Zea mays RPL10, Large ribosomal subunit protein uL16

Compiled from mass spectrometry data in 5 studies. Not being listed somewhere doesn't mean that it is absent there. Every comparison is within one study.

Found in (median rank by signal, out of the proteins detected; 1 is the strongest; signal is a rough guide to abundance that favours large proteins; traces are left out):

• root — no. 450 of 1600 (2 studies, 250 to 660)
• embryo — no. 1000 of 1700 (1 study)

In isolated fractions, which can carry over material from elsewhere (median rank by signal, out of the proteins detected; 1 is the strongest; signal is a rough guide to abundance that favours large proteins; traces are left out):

• root, soluble fraction — no. 93 of 1100 (1 study)
• root apoplast, apoplastic fluid — no. 220 of 1200 (1 study)

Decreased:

• callus induced from immature embryo (one month) vs immature embryo [callus induced in culture from immature zygotic embryos of maize Tuxpeño VS-535 vs immature zygotic embryos of maize Tuxpeño VS-535]: 2x (n=3)